**Chlorocebus sabaeus EEF2K, Eukaryotic elongation factor 2 kinase**

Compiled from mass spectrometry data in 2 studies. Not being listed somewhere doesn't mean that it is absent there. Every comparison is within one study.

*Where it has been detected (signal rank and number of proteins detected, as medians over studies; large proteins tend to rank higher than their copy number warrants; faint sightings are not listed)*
  Vero E6 cells (Chlorocebus sabaeus with Severe acute respiratory syndrome coronavirus 2) — no. 3400 of 6100 (1 study)
  Vero E6 cells — no. 3600 of 6100 (1 study)
  COS-7 cells — no. 4200 of 7900 (1 study)